## Gart, Trifunctional purine biosynthetic protein adenosine-3, Cricetulus griseus

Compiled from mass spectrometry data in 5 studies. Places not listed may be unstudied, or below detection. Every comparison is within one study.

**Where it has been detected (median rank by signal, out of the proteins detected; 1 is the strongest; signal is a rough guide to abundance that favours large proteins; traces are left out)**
  CHO-K1 cells  rank 260 of 3700 (4 studies, 29 to 490)
  CHO-K1GS cells  rank 530 of 4700 (1 study)

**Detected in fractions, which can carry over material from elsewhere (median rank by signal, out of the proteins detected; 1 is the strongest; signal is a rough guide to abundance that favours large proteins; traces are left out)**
  CHO cells, culture medium  rank 210 of 1400 (1 study)

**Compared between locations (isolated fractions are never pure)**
  Cricetulus griseus CHO-K1 cells; small extracellular vesicles vs soluble host cell protein, late death phase: quantified only in EV late death (n=2)